Protein cramped-like (CRAMP1) in Homo sapiens

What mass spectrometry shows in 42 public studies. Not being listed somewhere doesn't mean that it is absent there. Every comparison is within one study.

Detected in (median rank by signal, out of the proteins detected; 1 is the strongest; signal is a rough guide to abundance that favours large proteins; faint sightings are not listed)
- D283 Med cells  #4300 of 9600 (1 study)
- SW480 cells  #4200 of 8500 (1 study)
- HEK293T cells  #4400 of 7700 (2 studies, 3500 to 5200)
- MRC-5 cells  #4100 of 5900 (1 study)
- U2OS cells  #5000 of 8700 (1 study)
- TEX cells  #4600 of 6800 (1 study)
- MD55A3 cells  #5300 of 7700 (1 study)
- CD4+ T cells  #5300 of 7700 (1 study)
- OCI-Ly1 cells  #5500 of 7900 (1 study)
- Flp-In T-REx 293 cells  #5700 of 8300 (1 study)
- JJN-3 cells  #5900 of 8400 (1 study)
- trophectoderm-like cells  #6000 of 8600 (1 study)
- Merkel cell carcinoma xenograft tumor (Homo sapiens with Mus musculus)  #6700 of 11000 (1 study)

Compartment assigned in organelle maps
- nucleus  NCI-H1568 cells, NCI-H1975 cells, NCI-H2009 cells, NCI-H727 cells, HEK293 cells

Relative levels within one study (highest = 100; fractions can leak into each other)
- MDA-MB-453 cells 100, MDA-MB-468 cells 70, HCC1599 cells 68, HCC2157 cells 57, down to MDA-MB-231 cells 47
- 380 cells 100, NALM-16 cells 89, COG-LL-355h cells 86, MHH-CALL-4 cells 86, down to CCRF-SB cells 31

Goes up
- human HEK293T cells; MG132 vs DMSO in complete medium: 1.8x (n=4)
- human HEK293T cells; MLN4924 vs DMSO in complete medium: 1.6x (n=4)
- human HEK293T cells; MLN4924 vs DMSO in cysteine-free medium: 1.6x (n=4)
- H9 human embryonic stem cells differentiating into induced neurons by NGN2 induction; day 12 vs day 0 of neuronal differentiation: 1.3x (n=2)
- human PSN1 pancreatic cancer cells; JNJ-64619178 plus indisulam (96 h) vs DMSO: 1.5x (n=8)
- human pluripotent stem cells differentiating into cerebral organoids; 8 days vs 0 min of differentiation: 1.9x (n=4)

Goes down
- human A431 epidermoid carcinoma cells; gefitinib (48 h) vs untreated, both with BCL6 siRNA: 1.3x (n=3)
- human HEK293T cells; cysteine-free medium vs complete medium (24 h): 2.1x (n=4)
- human induced pluripotent stem cells 201B7 vs human dermal fibroblasts HDF1388 in culture; iPSC 201B7 vs parental dermal fibroblasts: 5.1x (n=3)
- human iPSC-derived cardiomyocytes; day 60 vs day 5 of maturation, cTnC D65A mutant: quantified only in D65A day 5 (n=3)
- human KOLF2.1J iPSCs differentiated into neurons in culture; day 14 of neuronal differentiation vs undifferentiated iPSCs: 1.8x (n=5)
- human KOLF2.1J iPSCs differentiated into neurons in culture; day 21 of neuronal differentiation vs undifferentiated iPSCs: 1.5x (n=5)
- human MCF7 breast cancer cells; long-term estrogen-deprived (LTED) vs parental, both serum-starved and unstimulated: quantified only in parental 0 min (n=3)
- human OCI-Ly8 diffuse large B cell lymphoma cells; DOT1L inhibitor plus EZH2 inhibitor vs DMSO: 1.9x (n=4)
- human PANC-1 pancreatic cancer cells; RMC-7977 (168 h) vs DMSO: 2x (n=3)
- human SH-SY5Y neuroblastoma cells; differentiation for 10 days vs undifferentiated, wild type: 2.1x (n=3)

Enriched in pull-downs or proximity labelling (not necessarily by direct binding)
- RNA pull-downs from nuclear extract of human cultured cells; unmodified AMANZI A RNA pull-down vs sense control RNA pull-down: 2.5x (n=3)
- RNA pull-downs from nuclear extract of human cultured cells; AMANZI G RNA pull-down vs sense control RNA pull-down: 2.4x (n=3)
- streptavidin BioID pull-downs from human HEK293 T-REx Flp-In cells; BirA*-CAPAM pull-down vs BirA* alone: quantified only in CAPAM bait (n=3)
- streptavidin BioID pull-downs from human HEK293 T-REx Flp-In cells; BirA*-CAPAM pull-down vs NLS-BirA*: quantified only in CAPAM bait (n=3)
- streptavidin pull-downs from human HEK293T cells transiently expressing BirA* fusion proteins; BirA*-CoREST1 pull-down vs BirA*-NLS: 2.3x (n=3)
- streptavidin pull-downs of biotinylated proteins from human RKO cells expressing TurboID-TRIM52 vs streptavidin pull-downs of biotinylated proteins from human RKO cells expressing TurboID-EGFP; TurboID-TRIM52 pull-down vs TurboID-EGFP pull-down, both with epoxomicin: 5.4x (n=3)

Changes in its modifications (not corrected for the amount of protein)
- K845 acetylation (Q96RY5): human HAP1 cells; MS-275 (3 µM, 24 h) vs untreated: 1.5x lower (n=3)
- S1201 phosphorylation (Q96RY5): human BT-474 cells; 10% serum (10 min) vs untreated: 11x higher (n=4)
- S1201 phosphorylation (Q96RY5): human HCT116 cells; Salmonella infection for 2 h vs 30 min: 1.6x higher (n=3)
- S1268 phosphorylation (Q96RY5): human U2OS osteosarcoma cells; ionizing irradiation vs untreated, urea lysis: 3.2x higher (n=3)
- S1268 phosphorylation (Q96RY5): human U2OS osteosarcoma cells; ionizing irradiation vs untreated, RNA-Bee lysis: 2.8x higher (n=3)
- S307 phosphorylation (Q96RY5): human HaCaT cells; 10% serum (10 min) vs untreated: 16x lower (n=4)
- S307 phosphorylation (Q96RY5): human OVCAR5 ovarian cancer cells; cisplatin for 24 h vs untreated, V5-CT45 cells: quantified only in CT45 untreated (n=4)
- S70 phosphorylation (Q96RY5): human DLD-1 cells; 10% serum (10 min) vs untreated: 2.5x lower (n=4)
- S779 phosphorylation (Q96RY5): human PANC-1 pancreatic carcinoma cells; vvDD-IL2 vaccinia virus infection vs mock: 1.5x lower (n=4)
- S779 phosphorylation (Q96RY5): human RPE-1 retinal pigment epithelial cells; DYRK1A(WT)-SFB overexpression vs parental: 1.6x lower (n=4)
- T767 phosphorylation (Q96RY5): human BL-2 Burkitt lymphoma cells; 30 min anti-IgM stimulation vs unstimulated, both with DMSO solvent: 1.3x lower (n=2)